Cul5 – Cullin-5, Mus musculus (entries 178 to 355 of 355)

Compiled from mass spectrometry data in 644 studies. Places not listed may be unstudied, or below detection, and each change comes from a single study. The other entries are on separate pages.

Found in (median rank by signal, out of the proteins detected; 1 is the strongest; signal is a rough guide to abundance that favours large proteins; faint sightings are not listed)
- bone marrow pro/pre-B cells [rank 1700 of 4200 (1 study)]
- dentate gyrus [rank 1700 of 3800 (2 studies, 1500 to 1800)]
- CLU177 cells [rank 1700 of 4100 (1 study)]
- natural killer cells [rank 1800 of 4600 (2 studies, 1400 to 2300)]
- skin fibroblasts [rank 2000 of 5400 (1 study)]
- peritoneal exudate cells [rank 1900 of 4700 (1 study)]
- gonadal white adipocytes [rank 2400 of 7600 (1 study)]
- embryo [rank 2000 of 5400 (2 studies, 1100 to 2900)]
- immortalized bone marrow-derived macrophages [rank 2000 of 5100 (3 studies, 840 to 2900)]
- subcutaneous white adipose tissue [rank 2200 of 6100 (3 studies, 1800 to 3100)]
- iKras PDAC cells [rank 2000 of 5100 (1 study)]
- stomach [rank 2400 of 7700 (3 studies, 2200 to 3100)]
- epididymal white adipose tissue [rank 2100 of 5500 (4 studies, 1400 to 3100)]
- bone marrow-derived macrophages [rank 2200 of 6200 (8 studies, middle half 1800 to 2600)]
- hippocampal CA pyramidal cell layer [rank 1700 of 3800 (1 study)]
- ovary [rank 2400 of 6900 (2 studies, 1500 to 3200)]
- lung neutrophils [rank 1800 of 4200 (1 study)]
- pancreas [rank 2500 of 7400 (2 studies, 2100 to 2800)]
- liver [rank 2100 of 5300 (65 studies, middle half 1600 to 2600)]
- mixed forebrain culture [rank 1700 of 3300 (1 study)]
- distal colon [rank 2200 of 6000 (1 study)]
- brain endothelial cells [rank 1900 of 4300 (5 studies, 1700 to 2700)]
- back skin [rank 1800 of 3600 (1 study)]
- brown adipose tissue [rank 2000 of 4600 (9 studies, middle half 1600 to 2300)]
- cancer-associated fibroblasts [rank 2200 of 5500 (1 study)]
- Neuro-2a cells [rank 2500 of 7200 (2 studies, 1600 to 3400)]
- ileum [rank 2300 of 6100 (1 study)]
- large intestine [rank 2500 of 7300 (1 study)]
- kidney tubules [rank 2300 of 6100 (2 studies, 2200 to 2400)]
- cytotoxic T cells [rank 2400 of 6600 (5 studies, 1600 to 2700)]
- AML cells [rank 2200 of 5600 (1 study)]
- MPC3 cells [rank 1500 of 2500 (1 study)]
- hematopoietic progenitor cells [rank 2400 of 6600 (1 study)]
- skin [rank 1600 of 2700 (3 studies, 1500 to 2100)]
- CGR8 cells [rank 2300 of 6000 (1 study)]
- spinal cord macrophages [rank 2800 of 8400 (1 study)]
- cultured microglia [rank 2600 of 7000 (1 study)]
- proximal colon [rank 2400 of 5900 (1 study)]
- medial prefrontal cortex [rank 1500 of 2400 (1 study)]
- MEF cells [rank 2300 of 5100 (1 study)]
- reprogrammed hepatocytes [rank 2000 of 3800 (1 study)]
- AML12 cells [rank 2000 of 4100 (3 studies, 1700 to 2400)]
- BV-2 cells [rank 2600 of 6200 (3 studies, 2100 to 2600)]
- MutuDC cells [rank 2600 of 6400 (1 study)]
- lymph node fibroblastic reticular cells [rank 1800 of 2800 (1 study)]
- colon [rank 2200 of 4400 (8 studies, middle half 2000 to 2500)]
- cardiac outflow tract [rank 2700 of 6200 (1 study)]
- peritoneal macrophages [rank 2800 of 6800 (1 study)]
- Pfa1 cells [rank 2200 of 4100 (1 study)]
- bone marrow neutrophils [rank 2200 of 4000 (3 studies, 1700 to 2700)]
- nucleus pulposus [rank 2200 of 4300 (1 study)]
- KPK cells [rank 2100 of 3700 (1 study)]
- intestine [rank 3000 of 7600 (3 studies, 2600 to 3400)]
- full-grown oocytes [rank 2200 of 4200 (1 study)]
- calvarial osteoblasts [rank 2400 of 4800 (1 study)]
- cortical thymic epithelial cells [rank 1900 of 2900 (1 study)]
- circle of Willis [rank 2200 of 4000 (1 study)]
- spinal cord [rank 2000 of 3300 (5 studies, 1300 to 2200)]
- cerebrospinal fluid [rank 1900 of 2800 (1 study)]
- mast cells [rank 2900 of 6600 (1 study)]
- C2C12 myotubes [rank 2200 of 3800 (3 studies, 1400 to 3000)]
- Hoxb8 progenitor cells [rank 2500 of 4800 (1 study)]
- submandibular gland [rank 2300 of 3900 (1 study)]
- NCU10K cells [rank 2200 of 3600 (1 study)]
- Hoxb8-derived macrophages [rank 2400 of 4300 (1 study)]
- 3T3-L1 adipocytes [rank 2000 of 3000 (1 study)]
- sperm [rank 2500 of 4600 (2 studies, 2300 to 2700)]
- alveolar macrophages [rank 2300 of 4000 (1 study)]
- fetal liver HSPCs [rank 2100 of 3300 (1 study)]
- small cell lung cancer cells [rank 2800 of 5700 (1 study)]
- Y1 cells [rank 2200 of 3400 (1 study)]
- KP-1 cells [rank 2300 of 3600 (1 study)]
- splenic red pulp macrophages [rank 3000 of 6400 (1 study)]
- Paneth cells [rank 2600 of 4600 (1 study)]
- macrophages [rank 2800 of 5500 (2 studies, 2500 to 3200)]
- cecum [rank 2500 of 4200 (1 study)]
- pancreatic cancer cells [rank 3200 of 7100 (1 study)]
- Paneth cells (Mus musculus with Salmonella enterica) [rank 2600 of 4600 (1 study)]
- bone marrow-derived dendritic cells [rank 2200 of 3200 (1 study)]
- sublingual gland [rank 2400 of 3900 (1 study)]
- intestinal organoids [rank 2900 of 5300 (2 studies, 2600 to 3200)]
- MIN6 cells [rank 3000 of 5600 (2 studies, 1900 to 4200)]
- forearm bone [rank 3300 of 6400 (1 study)]
- pancreatic epithelial cells [rank 3000 of 5400 (1 study)]
- hepatoma cells [rank 3900 of 8600 (1 study)]
- mIMCD-3 cells [rank 3000 of 5100 (2 studies, 3000 to 3100)]
- bone marrow monocytes [rank 2800 of 4100 (1 study)]
- kidney medullary cells [rank 2900 of 4200 (1 study)]
- pelvis [rank 3500 of 6100 (1 study)]
- calvaria [rank 3100 of 4600 (1 study)]
- femur [rank 3700 of 6200 (1 study)]
- bone marrow inflammatory monocytes [rank 3900 of 6700 (1 study)]
- pancreatic cancer organoids [rank 3600 of 5100 (1 study)]
- intestinal epithelial cells [rank 4300 of 7300 (1 study)]
- colon epithelium (Mus musculus with Citrobacter rodentium) [rank 4200 of 6300 (1 study)]

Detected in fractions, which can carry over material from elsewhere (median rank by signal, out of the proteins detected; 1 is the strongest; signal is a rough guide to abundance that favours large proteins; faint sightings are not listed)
- gastrocnemius muscle, soluble fraction [rank 170 of 4300 (1 study)]
- cerebral cortex, synaptoneurosomes [rank 450 of 8600 (1 study)]
- skeletal muscle, cytosol [rank 290 of 1500 (1 study)]
- primary myoblasts, cytoplasm [rank 480 of 3800 (1 study)]
- retina outer nuclear layer, outer nuclear layer [rank 440 of 3200 (1 study)]
- brain, synaptic vesicles [rank 480 of 3100 (1 study)]
- retina photoreceptor segments, photoreceptor segments [rank 480 of 3000 (1 study)]
- heart left ventricle, soluble fraction [rank 540 of 3800 (1 study)]
- brain, extracellular vesicles [rank 540 of 3700 (1 study)]
- heart, membranes [rank 640 of 4900 (1 study)]
- embryonic stem cells, chromatin [rank 770 of 6100 (2 studies, 290 to 1200)]
- hippocampus, synaptosomes [rank 850 of 5000 (3 studies, 580 to 2100)]
- skeletal muscle, soluble fraction [rank 670 of 3100 (1 study)]
- brain endothelial cells, extracellular vesicles [rank 890 of 4900 (1 study)]
- brain microvessels, microvascular fragments [rank 1200 of 9100 (1 study)]
- hippocampus, cytosol [rank 1200 of 7800 (1 study)]
- mesothelial cells, cytosol [rank 900 of 4200 (1 study)]
- stem cells, chromatin [rank 940 of 4600 (1 study)]
- E0771 LM2 cells, plasma membrane [rank 850 of 3300 (1 study)]
- lung, extracellular vesicles [rank 900 of 3600 (1 study)]
- cerebral cortex, cytosol [rank 1400 of 8200 (1 study)]
- dermal microvascular endothelial cells, extracellular vesicles [rank 920 of 3300 (1 study)]
- bone marrow, cytoplasm [rank 1400 of 7300 (1 study)]
- brain, membranes [rank 1200 of 4600 (1 study)]
- cerebral cortex, synaptosomes [rank 1400 of 6400 (2 studies, 940 to 1900)]
- embryonic stem cells, nucleus [rank 1400 of 5400 (2 studies, 950 to 1900)]
- cortical neuron neurites, neurites [rank 1400 of 4500 (1 study)]
- C2C12 cells, cytoplasm [rank 1800 of 6900 (1 study)]
- striatum, synaptosomes [rank 1900 of 7800 (1 study)]
- liver, cytoplasm [rank 1900 of 6600 (1 study)]
- lung, nuclear extract [rank 2200 of 7400 (1 study)]

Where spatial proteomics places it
- actin cytoskeleton (UniProt gives nucleus) [E14TG2a cells]

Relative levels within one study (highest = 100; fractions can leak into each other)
- brain 100, liver 56, kidney 51
- thymus 100, spleen 69, lung 3
- blastocyst 100, morula 63, 8-cell embryo 38, 4-cell embryo 18, down to MII oocytes 13
- skeletal muscle 100, brain 98, small intestine 66, lung 64, down to liver 31
- sciatic nerve 100, dorsal spinal cord 67, paw skin 49, dorsal root ganglion 48
- fractions of neural stem cells: cytosol 100, whole 68, nucleus 46
- fractions of 4T1 cells: 2800 g pellet 100, large extracellular vesicles 81, small extracellular vesicles 60, blebbisomes 46, down to motile vesicles 17

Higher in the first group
- 8-cell embryo vs 4-cell embryo [mouse oocytes and preimplantation embryos]: 2.1x (n=3)
- blastocyst vs full-grown oocyte [blastocysts from C57BL/6J female x PWK/PhJ male mice, cultured in vitro from 8-cell embryos vs full-grown oocytes of C57BL/6J female mice]: 11x (n=2)
- Zbed6 knockout vs wild type [C2C12 mouse myoblast cells]: 1.6x
- Igf2 GGCT motif deletion vs wild type [C2C12 mouse myoblast cell lysates]: 1.7x
- Pam3CSK4 priming then transfected Kdo2-lipid A vs untreated [immortalized bone-marrow-derived macrophages from mice]: 1.5x (n=3)
- differentiated enterocyte-like state (Wnt inhibition with IWP-2) vs crypt-like state (Wnt stimulation with CHIR99021) [mini-gut organoids grown from mouse Lgr5+ intestinal stem cells in Matrigel]: 1.5x (n=3)
- differentiated (Wnt inhibition, IWP-2) vs crypt-like (Wnt stimulation, CHIR99021) [mini-gut organoids grown in Matrigel from mouse Lgr5+ intestinal stem cells]: 1.6x (n=3)
- 4F mini-oocytes (day 21) vs in vivo fully grown oocytes [oocyte-like cells (mini-oocytes) induced in culture from mouse embryonic stem cells vs fully grown oocytes collected from ovaries of mice]: 2.6x (n=3)
- 8F mini-oocytes (day 21) vs in vivo fully grown oocytes [oocyte-like cells (mini-oocytes) induced in culture from mouse embryonic stem cells vs fully grown oocytes collected from ovaries of mice]: 2x (n=3)
- monocytic MDSC vs TAM [purified monocytic myeloid-derived suppressor cells differentiated ex vivo from bone marrow of C57BL/6 mice vs ex vivo differentiated bone marrow-derived myeloid cells of C57BL/6 mice cultured in B16F0-MCSF conditioned medium]: 3.9x (n=3)
- morula vs 8-cell embryo [mouse oocytes and preimplantation embryos]: 1.6x (n=3)
- valinomycin with oleic acid vs valinomycin alone [mouse NIH-3T3 fibroblasts]: 1.8x (n=3)

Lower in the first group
- trametinib plus nintedanib (3 days) vs untreated [secreted proteins in concentrated culture supernatant of mouse 9091 pancreatic cancer cells]: 2x (n=3)
- trametinib plus nintedanib (7 days) vs untreated [secreted proteins in concentrated culture supernatant of mouse 9091 pancreatic cancer cells]: 2.1x (n=3)
- CYLD-deficient vs wild-type, day 4 of reprogramming [mouse embryonic fibroblasts and early iPSC colonies during reprogramming with Yamanaka factors]: 1.7x (n=3)
- COX10 knockout vs wild type [gastrocnemius muscle of adult male mice]: 1.7x (n=3)
- heterozygous Chchd10 mutant knock-in vs wild type [heart tissue of mice]: 1.3x (n=4)
- postnatal day 15 vs day 10 [oocytes isolated from mouse ovaries]: 2.1x (n=6)
- rd10 retinal degeneration vs wild type [retinas of young adult C57BL/6J mice raised in the dark until P28 then in cyclic light]: 2x (n=6)
- Mov10l1 conditional knockout vs littermate control [testes of adult mice]: 1.6x (n=5)

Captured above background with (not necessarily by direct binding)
- Cul5 pull-down vs IgG control [immunoprecipitates from mouse D10 T helper cells]: quantified only in Cul5 IP (n=2)
- 10 µM sterculic acid vs vehicle, no LPS [streptavidin pull-downs of biotin-tetrazine clicked proteins from mouse DC2.4 dendritic cells]: 2.3x (n=3)
- 10 µM sterculic acid vs vehicle, both after 100 ng/mL LPS for 24 h [streptavidin pull-downs of biotin-tetrazine clicked proteins from mouse DC2.4 dendritic cells]: 2.1x (n=3)
- AP-2α pull-down vs control IgG [anti-AP-2α pull-downs from embryonic mouse telencephalon (cortex) lysates vs anti-IgG pull-downs from embryonic mouse telencephalon (cortex) lysates]: quantified only in AP-2α pull-down (n=5)

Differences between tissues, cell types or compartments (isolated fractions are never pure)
- MoVes vs small EVs [extracellular vesicles from mouse 4T1 breast cancer cells]: 2.9x lower (n=3)
- MoVes vs large EVs [extracellular vesicles from mouse 4T1 breast cancer cells]: 5.3x lower (n=3)
- brain capillary fraction vs whole brain lysate [Mus musculus]: 3x lower (n=4)
- isolated brain endothelial cells vs full brain tissue [Mus musculus]: 1.6x lower (n=4)
- GFP-positive interneurons vs GFP-negative cells, both from sham mice [Mus musculus]: 2x higher (n=6)
- distal vs proximal colon epithelium [Mus musculus]: 1.5x higher (n=4)
- kidney vs brain [Mus musculus]: 2x lower (n=2)
- kidney vs brain [Mus musculus]: 1.5x lower (n=2)
- left atrium vs left ventricle [heart tissue of mice]: 1.8x higher (n=3)
- liver vs brain [Mus musculus]: 1.8x lower (n=2)
- liver vs brain [Mus musculus]: 1.7x lower (n=2)
- nucleus vs cytosol [mouse neural stem cells]: 2.2x lower (n=4)
- pDC vs cDC1 [Mus musculus]: 2.1x higher (n=4)
- TIS vs parental cell lysate [Mus musculus T-cell blasts]: 2.2x higher (n=3)
- TIS vs parental cell lysate [Mus musculus T-cell blasts]: 2.5x higher (n=3)
- exosomes vs parental cell lysate [Mus musculus T-cell blasts]: 2.2x higher (n=3)

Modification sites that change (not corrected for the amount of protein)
- S12 phosphorylation (Q9D5V5): pilocarpine-induced status epilepticus vs mock treatment, both 4 h after, diazepam given to both [hippocampus of adult male C57BL/6N mice]: 1.4x higher (n=4)
- S34 phosphorylation (Q9D5V5): TrkC D240A;D242A knock-in vs wild type [hippocampus of 4-week-old mice]: 1.4x lower (n=4)
- S34 phosphorylation (Q9D5V5): pilocarpine-induced status epilepticus vs mock treatment, both 24 h after, diazepam given to both [hippocampus of adult male C57BL/6N mice]: 1.5x higher (n=4)
- S34 phosphorylation (Q9D5V5): 450 mOsm/l medium vs 350 mOsm/l control, both at 37 °C [quiescent primary lung fibroblasts from mice, grown to confluence in culture]: 1.4x higher (n=2)